KLP1 (Kinesin motor protein___(1 of 3) K10397 - kinesin family member 6/9 (KIF6_9)), Chlamydomonas reinhardtii

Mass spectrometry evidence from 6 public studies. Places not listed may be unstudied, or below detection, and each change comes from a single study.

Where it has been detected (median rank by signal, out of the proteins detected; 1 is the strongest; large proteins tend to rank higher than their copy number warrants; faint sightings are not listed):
cultured cells; #1900 of 5300 (2 studies, 1900 to 2000)

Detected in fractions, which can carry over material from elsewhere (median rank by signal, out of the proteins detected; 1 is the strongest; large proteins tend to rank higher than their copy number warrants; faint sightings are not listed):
cultured cells, cilia; #72 of 820 (1 study)
flagella, membrane and matrix; #60 of 560 (1 study)
cilia; #150 of 940 (1 study)

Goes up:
high light for 24 h vs normal light, in Chlamydomonas reinhardtii cells grown photoautotrophically in TP medium (strains CC-124, CC-125 and CC-4375 IFT46::YFP): 1.8x (n=12)

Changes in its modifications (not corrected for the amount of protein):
S457 phosphorylation (P46870): high light for 24 h vs normal light, in Chlamydomonas reinhardtii cells grown photoautotrophically in TP medium (strains CC-124, CC-125 and CC-4375 IFT46::YFP): 1.7x lower (n=12)